Mus musculus Atp8b4, Phospholipid-transporting ATPase [A2ANX3]

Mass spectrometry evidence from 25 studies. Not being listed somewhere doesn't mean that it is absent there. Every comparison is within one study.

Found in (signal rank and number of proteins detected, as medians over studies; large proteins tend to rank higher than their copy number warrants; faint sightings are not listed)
- lung neutrophils | #450 of 4200 (1 study)
- kidney tubules | #1100 of 6600 (1 study)
- bone marrow neutrophils | #940 of 4200 (1 study)
- cultured microglia | #1300 of 7000 (1 study)
- Purkinje cells | #950 of 2600 (1 study)
- BV-2 cells | #2500 of 7100 (2 studies, 1000 to 3900)
- striatum | #3500 of 7800 (1 study)
- bone marrow-derived macrophages | #3200 of 6200 (2 studies, 3100 to 3200)
- CD8+ T cells | #3900 of 6800 (3 studies, 390 to 4100)
- IMG microglial cells | #4200 of 7700 (2 studies, 3800 to 4600)
- cytotoxic T cells | #4100 of 6600 (5 studies, 320 to 4700)
- blood progenitor cells | #5700 of 8300 (1 study)

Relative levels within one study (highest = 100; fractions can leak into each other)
- microglia 100, cultured microglia 52, BV-2 cells 6

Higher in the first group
- primary CD4+ T cells from mice transduced with an empty vector | CD3/CD28 activation for 48 h vs non-stimulated, empty vector | 2.3x (n=4)
- CD8+ T cells from wild-type mice | CD3/CD28 stimulation for 48 h vs not stimulated, Foxk1 knockout | quantified only in KO 48 h (n=4)
- immortalized adult-derived mouse microglial (IMG) cells | LPS (24 h) vs untreated, in wild type cells | 1.5x (n=3)
- immortalized adult-derived mouse microglial (IMG) cells | LPS (24 h) vs untreated, in Kdm5b knockout cells | 1.8x (n=3)
- cultured primary mouse mast cells | IgE, IL-4 and IL-33 vs untreated | quantified only in IgE + IL-4 + IL-33 (n=4)
- YFP-high sorted Purkinje neurons of mice | Mfn2 knockout vs control, at 8 weeks | 2.8x (n=3)
- RAW264.7-Dox-Cas9 mouse macrophage cells with Cas9 induced by doxycycline | LPS vs untreated, in ROSA control knockout cells | 1.7x (n=3)

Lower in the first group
- FACS-sorted blood progenitor cells from mice | GATA-2 -77 enhancer mutant vs wild type | 1.7x (n=3)
- cell-surface proteins captured from mouse M1 myeloid leukemia cells | MARCH1 overexpression vs control vector | quantified only in control (n=5)